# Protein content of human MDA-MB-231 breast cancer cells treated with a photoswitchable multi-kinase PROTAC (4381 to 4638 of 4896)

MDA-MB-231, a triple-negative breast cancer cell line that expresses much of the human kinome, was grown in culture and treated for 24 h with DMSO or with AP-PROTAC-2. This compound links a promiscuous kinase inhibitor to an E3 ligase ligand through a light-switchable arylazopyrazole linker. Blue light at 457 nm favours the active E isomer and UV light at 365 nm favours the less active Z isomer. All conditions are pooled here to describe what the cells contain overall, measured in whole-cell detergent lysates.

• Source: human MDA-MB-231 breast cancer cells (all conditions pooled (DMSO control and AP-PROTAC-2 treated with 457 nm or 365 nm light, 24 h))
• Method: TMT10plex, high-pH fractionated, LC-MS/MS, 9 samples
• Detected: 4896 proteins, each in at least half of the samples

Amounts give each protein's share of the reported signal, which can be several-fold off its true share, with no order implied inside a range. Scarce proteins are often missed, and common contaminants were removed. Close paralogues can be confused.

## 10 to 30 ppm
gene	protein_name
ACOX3	Peroxisomal acyl-coenzyme A oxidase 3
AHR	Aryl hydrocarbon receptor
ANKLE2	Ankyrin repeat and LEM domain-containing protein 2
APBA2	Amyloid-beta A4 precursor protein-binding family A member 2
ARMC8	Armadillo repeat-containing protein 8
ARMC9	LisH domain-containing protein ARMC9
ARPP19	cAMP-regulated phosphoprotein 19
ARRB2	Beta-arrestin-2
ATM	Serine-protein kinase ATM
B3GAT3	Galactosylgalactosylxylosylprotein 3-beta-glucuronosyltransferase 3
B4GAT1	Beta-1,4-glucuronyltransferase 1
BORCS6	BLOC-1-related complex subunit 6
BRI3BP	BRI3-binding protein
BUD13	BUD13 homolog
C1GALT1	Glycoprotein-N-acetylgalactosamine 3-beta-galactosyltransferase 1
C1orf52	UPF0690 protein C1orf52
CDH4	Cadherin-4
CDK5RAP1	Mitochondrial tRNA methylthiotransferase CDK5RAP1
CDK9	Cyclin-dependent kinase 9
CHAC2	Glutathione-specific gamma-glutamylcyclotransferase 2
CHMP7	Charged multivesicular body protein 7
CKS2	Cyclin-dependent kinases regulatory subunit 2
CMTM6	CKLF-like MARVEL transmembrane domain-containing protein 6
CNOT11	CCR4-NOT transcription complex subunit 11
COIL	Coilin
DEGS1	Sphingolipid delta(4)-desaturase DES1
DENND4C	DENN domain-containing protein 4C
DHODH	Dihydroorotate dehydrogenase (quinone), mitochondrial
DIDO1	Death-inducer obliterator 1
DNAJC15	DnaJ homolog subfamily C member 15
DOHH	Deoxyhypusine hydroxylase
EDRF1	Erythroid differentiation-related factor 1
EHMT2	Histone-lysine N-methyltransferase EHMT2
FAIM	Fas apoptotic inhibitory molecule 1
FAM234B	Protein FAM234B
FCHSD1	F-BAR and double SH3 domains protein 1
GIT1	ARF GTPase-activating protein GIT1
GLB1	Beta-galactosidase
GMPR	GMP reductase 1
GNAQ	Guanine nucleotide-binding protein G(q) subunit alpha
GOLGA1	Golgin subfamily A member 1
GOSR2	Golgi SNAP receptor complex member 2
GTF2H4	General transcription factor IIH subunit 4
GTF3C4	General transcription factor 3C polypeptide 4
HPS3	BLOC-2 complex member HPS3
HPS6	BLOC-2 complex member HPS6
HUS1	Checkpoint protein HUS1
IFRD1	Interferon-related developmental regulator 1
INPP4A	Inositol polyphosphate-4-phosphatase type I A
INPP5K	Inositol polyphosphate 5-phosphatase K
KCMF1	E3 ubiquitin-protein ligase KCMF1
KIN	DNA/RNA-binding protein KIN17
KNOP1	Lysine-rich nucleolar protein 1
LAMTOR3	Ragulator complex protein LAMTOR3
LRCH1/LRCH3	Leucine-rich repeat and calponin homology domain-containing protein 1
LRRC41	Leucine-rich repeat-containing protein 41
MAEA	E3 ubiquitin-protein transferase MAEA
MED16	Mediator of RNA polymerase II transcription subunit 16
METTL2B	tRNA N(3)-cytidine methyltransferase METTL2B
MEX3D	RNA-binding protein MEX3D
MFF	Mitochondrial fission factor
MFSD1	Lysosomal dipeptide transporter MFSD1
MRFAP1	MORF4 family-associated protein 1
MROH1	Maestro heat-like repeat-containing protein family member 1
MRPL48	Large ribosomal subunit protein mL48
MRPS33	Small ribosomal subunit protein mS33
N4BP1	NEDD4-binding protein 1
NAV1	Neuron navigator 1
NCOA3	Nuclear receptor coactivator 3
NCOA6	Nuclear receptor coactivator 6
NDRG2	Protein NDRG2
NOB1	RNA-binding protein NOB1
NOL7	U3 small nucleolar RNA-associated protein NOL7
NSUN6	tRNA (cytosine(72)-C(5))-methyltransferase NSUN6
OAS3	2'-5'-oligoadenylate synthase 3
ODR4	Protein odr-4 homolog
PIEZO1	Piezo-type mechanosensitive ion channel component 1
PIK3C2A	Phosphatidylinositol 4-phosphate 3-kinase C2 domain-containing subunit alpha
PIK3CA	Phosphatidylinositol 4,5-bisphosphate 3-kinase catalytic subunit alpha isoform
PIKFYVE	1-phosphatidylinositol 3-phosphate 5-kinase
PIP4K2B	Phosphatidylinositol 5-phosphate 4-kinase type-2 beta
PIP5K1A	Phosphatidylinositol 4-phosphate 5-kinase type-1 alpha
PIPSL	Putative PIP5K1A and PSMD4-like protein
PNISR	Arginine/serine-rich protein PNISR
PNMA1	Paraneoplastic antigen Ma1
POGZ	Pogo transposable element with ZNF domain
POLA1	DNA polymerase alpha catalytic subunit
POLRMT	DNA-directed RNA polymerase, mitochondrial
PPOX	Protoporphyrinogen oxidase
PRMT7	Protein arginine N-methyltransferase 7
PWP2	Periodic tryptophan protein 2 homolog
PXDN	Peroxidasin homolog
QSOX1	Sulfhydryl oxidase 1
QTRT2	Queuine tRNA-ribosyltransferase accessory subunit 2
RABL3	Rab-like protein 3
RAP1A	Ras-related protein Rap-1A
RFK	Riboflavin kinase
RFX1	MHC class II regulatory factor RFX1
RICTOR	Rapamycin-insensitive companion of mTOR
RNF25	E3 ubiquitin-protein ligase RNF25
RRP1B	Ribosomal RNA processing protein 1 homolog B
RUNX1	Runt-related transcription factor 1
SGF29	SAGA-associated factor 29
SIRT3	NAD-dependent protein deacetylase sirtuin-3, mitochondrial
SIRT5	NAD-dependent protein deacylase sirtuin-5, mitochondrial
SLC30A1	Proton-coupled zinc antiporter SLC30A1
SNX15	Sorting nexin-15
SPC24	Kinetochore protein Spc24
SRC	Proto-oncogene tyrosine-protein kinase Src
STK39	STE20/SPS1-related proline-alanine-rich protein kinase
TANGO6	Transport and Golgi organization protein 6 homolog
TBC1D24	TBC1 domain family member 24
TBL3	Transducin beta-like protein 3
TFB1M	Dimethyladenosine transferase 1, mitochondrial
TIMM17A	Mitochondrial import inner membrane translocase subunit Tim17-A
TMEM115	Transmembrane protein 115
TP53I11	Tumor protein p53-inducible protein 11
TRIM56	E3 ubiquitin-protein ligase TRIM56
TRIQK	Triple QxxK/R motif-containing protein
TSPAN3	Tetraspanin-3
TTC28	Tetratricopeptide repeat protein 28
TUBB4A	Tubulin beta-4A chain
UBL3	Ubiquitin-like protein 3
UCKL1	Uridine-cytidine kinase-like 1
USE1	Vesicle transport protein USE1
USP48	Ubiquitin carboxyl-terminal hydrolase 48
WBP4	WW domain-binding protein 4
XPNPEP3	Xaa-Pro aminopeptidase 3
XXYLT1	Xyloside xylosyltransferase 1
ZCCHC17	Zinc finger CCHC domain-containing protein 17

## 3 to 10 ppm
gene_name	description
AKAP17A	A-kinase anchor protein 17A
ARHGEF10	Rho guanine nucleotide exchange factor 10
ARID4B	AT-rich interactive domain-containing protein 4B
ARL2BP	ADP-ribosylation factor-like protein 2-binding protein
ATP6V0A2	V-type proton ATPase 116 kDa subunit a 2
BRAT1	Integrator complex assembly factor BRAT1
BRD3	Bromodomain-containing protein 3
CAMK4	Calcium/calmodulin-dependent protein kinase type IV
CCDC117	Coiled-coil domain-containing protein 117
CENPM	Centromere protein M
CEP76	Centrosomal protein of 76 kDa
CKAP2L	Cytoskeleton-associated protein 2-like
CLMN	Calmin
CLMP	CXADR-like membrane protein
COL5A1	Collagen alpha-1(V) chain
COPS7B	COP9 signalosome complex subunit 7b
CROT	Peroxisomal carnitine O-octanoyltransferase
CRTC1	CREB-regulated transcription coactivator 1
CSNK1G3/CSNK1G2/CSNK1G1	Casein kinase I isoform gamma-3
DNTTIP2	Deoxynucleotidyltransferase terminal-interacting protein 2
DPF2	Zinc finger protein ubi-d4
DPY30	Protein dpy-30 homolog
DPYSL3	Dihydropyrimidinase-related protein 3
DYSF	Dysferlin
EHHADH	Peroxisomal bifunctional enzyme
EML1	Echinoderm microtubule-associated protein-like 1
EP400	E1A-binding protein p400
ERLIN2	Erlin-2
ETV6	Transcription factor ETV6
EVI5L	EVI5-like protein
F13A1	Coagulation factor XIII A chain
FAM20B	Glycosaminoglycan xylosylkinase
FAM241B	Protein FAM241B
FANCD2	Fanconi anemia group D2 protein
FBLIM1	Filamin-binding LIM protein 1
FBXO3	F-box only protein 3
FNBP4	Formin-binding protein 4
GALT	Galactose-1-phosphate uridylyltransferase
GFER	FAD-linked sulfhydryl oxidase ALR
GHDC	GH3 domain-containing protein
GLIPR1	Glioma pathogenesis-related protein 1
GNA15	Guanine nucleotide-binding protein subunit alpha-15
GOLGB1	Golgin subfamily B member 1
GPD1L	Glycerol-3-phosphate dehydrogenase 1-like protein
GSK3B	Glycogen synthase kinase-3 beta
HAGH	Hydroxyacylglutathione hydrolase, mitochondrial
HDAC6	Protein deacetylase HDAC6
IFRD2	Interferon-related developmental regulator 2
IGFBP7	Insulin-like growth factor-binding protein 7
IMPACT	Protein IMPACT
ISOC1	Isochorismatase domain-containing protein 1
KIAA1586	E3 SUMO-protein ligase KIAA1586
L2HGDH	L-2-hydroxyglutarate dehydrogenase, mitochondrial
LDLRAP1	Low density lipoprotein receptor adapter protein 1
LMCD1	LIM and cysteine-rich domains protein 1
LRP10	Low-density lipoprotein receptor-related protein 10
LRP12	Low-density lipoprotein receptor-related protein 12
MAP3K7	Mitogen-activated protein kinase kinase kinase 7
MCAT	Malonyl-CoA-acyl carrier protein transacylase, mitochondrial
MEA1	Male-enhanced antigen 1
MOB2	MOB kinase activator 2
MOCS3	Adenylyltransferase and sulfurtransferase MOCS3
MPHOSPH10	U3 small nucleolar ribonucleoprotein protein MPP10
MYL6B	Myosin light chain 6B
NAA20	N-alpha-acetyltransferase 20
NCAPD3	Condensin-2 complex subunit D3
NDUFA2	NADH dehydrogenase [ubiquinone] 1 alpha subcomplex subunit 2
NECTIN3	Nectin-3
NFKBIB	NF-kappa-B inhibitor beta
NKIRAS1	NF-kappa-B inhibitor-interacting Ras-like protein 1
NME6	Nucleoside diphosphate kinase 6
NOP56	Nucleolar protein 56
NUDT15	Nucleotide triphosphate diphosphatase NUDT15
NUDT16	U8 snoRNA-decapping enzyme
OSGEPL1	tRNA N6-adenosine threonylcarbamoyltransferase, mitochondrial
OVCA2	Esterase OVCA2
P4HTM	Transmembrane prolyl 4-hydroxylase
PAXBP1	PAX3- and PAX7-binding protein 1
PDCD4	Programmed cell death protein 4
PITPNM1	Membrane-associated phosphatidylinositol transfer protein 1
POLR2D	DNA-directed RNA polymerase II subunit RPB4
PRPF39	Pre-mRNA-processing factor 39
PSMB10	Proteasome subunit beta type-10
RAB22A	Ras-related protein Rab-22A
RAD51	DNA repair protein RAD51 homolog 1
RASA3	Ras GTPase-activating protein 3
RBBP5	Retinoblastoma-binding protein 5
RHPN2/RHPN2P1	Rhophilin-2
RNF149	E3 ubiquitin-protein ligase RNF149
ROR1	Inactive tyrosine-protein kinase transmembrane receptor ROR1
RPAP1	RNA polymerase II-associated protein 1
RPE	Ribulose-phosphate 3-epimerase
SAR1B	Small COPII coat GTPase SAR1B
SBF1	Myotubularin-related protein 5
SCD5	Stearoyl-CoA desaturase 5
SERPINB2	Plasminogen activator inhibitor 2
SGCE	Epsilon-sarcoglycan
SLC16A2	Monocarboxylate transporter 8
SLC33A1	Acetyl-coenzyme A transporter 1
SNX16	Sorting nexin-16
SPATA20	Spermatogenesis-associated protein 20
SSH3	Protein phosphatase Slingshot homolog 3
STARD3NL	STARD3 N-terminal-like protein
SYDE1	Rho GTPase-activating protein SYDE1
TAF2	Transcription initiation factor TFIID subunit 2
TATDN1	Deoxyribonuclease TATDN1
TFE3/TFEB/MITF/…	Transcription factor E3
TIMM29	Mitochondrial import inner membrane translocase subunit Tim29
TMX4	Thioredoxin-related transmembrane protein 4
TOM1L1	TOM1-like protein 1
TOR1A	Torsin-1A
TPCN1	Two pore channel protein 1
TPPP	Tubulin polymerization-promoting protein
TRAPPC1	Trafficking protein particle complex subunit 1
TRMT2A	tRNA (uracil-5-)-methyltransferase homolog A
TSEN15	tRNA-splicing endonuclease subunit Sen15
TSTD1	Thiosulfate:glutathione sulfurtransferase
TTF2	Transcription termination factor 2
UBAC1	Ubiquitin-associated domain-containing protein 1
USP33	Ubiquitin carboxyl-terminal hydrolase 33
UXS1	UDP-glucuronic acid decarboxylase 1
WDR73	Integrator complex assembly factor WDR73
XRN1	5'-3' exoribonuclease 1
ZDHHC13/ZDHHC17	Palmitoyltransferase ZDHHC13
ZFYVE21	Zinc finger FYVE domain-containing protein 21
ZHX3	Zinc fingers and homeoboxes protein 3
ZNF593	Zinc finger protein 593
ZNF76	Zinc finger protein 76